X-ray repair cross-complementing protein 5 (XRCC5), Gallus gallus

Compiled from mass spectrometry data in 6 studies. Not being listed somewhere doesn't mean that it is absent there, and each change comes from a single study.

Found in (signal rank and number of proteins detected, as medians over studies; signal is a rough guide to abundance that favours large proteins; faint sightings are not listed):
  chondrogenic micromass culture	#2100 of 5900 (1 study)
  midbrain	#2200 of 5800 (1 study)
  DT40 cells	#2400 of 6100 (1 study)
  bursa of Fabricius (Gallus gallus with Reticuloendotheliosis virus)	#3300 of 5600 (1 study)
  brain	#4100 of 6300 (1 study)

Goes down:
  chondrogenic micromass cultures from chicken embryonic limb bud chondroprogenitor cells; day 15 vs day 1 of chondrogenic culture: 1.8× (n=3)
  chondrogenic micromass cultures from chicken embryonic limb bud chondroprogenitor cells; day 6 vs day 1 of chondrogenic culture: 1.7× (n=3)

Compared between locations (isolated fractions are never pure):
  Gallus gallus embryo cells; migrasomes (collagen) vs cell body: 1.8× lower (n=3)
  Gallus gallus embryo cells; migrasomes (trypsin) vs cell body: 1.7× lower (n=2)